Dmel\CG7182, LD21269p, Drosophila melanogaster [Q9VSI1]

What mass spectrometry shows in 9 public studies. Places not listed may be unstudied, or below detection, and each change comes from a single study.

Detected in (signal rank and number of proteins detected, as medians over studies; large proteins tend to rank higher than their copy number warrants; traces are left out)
- embryo [no. 740 of 1600 (1 study)]
- testis [no. 1500 of 5700 (1 study)]
- S2 cells [no. 940 of 1400 (1 study)]
- prepupa [no. 2500 of 6900 (1 study)]
- larva [no. 2200 of 5100 (2 studies, 1800 to 2700)]
- head [no. 3100 of 5800 (2 studies, 3100 to 3200)]

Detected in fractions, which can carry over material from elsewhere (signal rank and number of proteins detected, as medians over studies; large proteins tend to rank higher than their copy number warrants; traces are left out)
- L2-4 cells, soluble nuclear extract [no. 750 of 3800 (1 study)]
- L2-4 cells, chromatin [no. 770 of 3400 (1 study)]

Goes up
- dissected guts of adult male Drosophila melanogaster; P. entomophila infection (6 h) vs uninfected: 2.4-fold (n=5)
- dissected guts of adult male Drosophila melanogaster; P. entomophila infection (16 h) vs uninfected: 4.2-fold (n=5)
- dissected guts of adult female Drosophila melanogaster; P. entomophila infection (16 h) vs uninfected: 8.8-fold (n=5)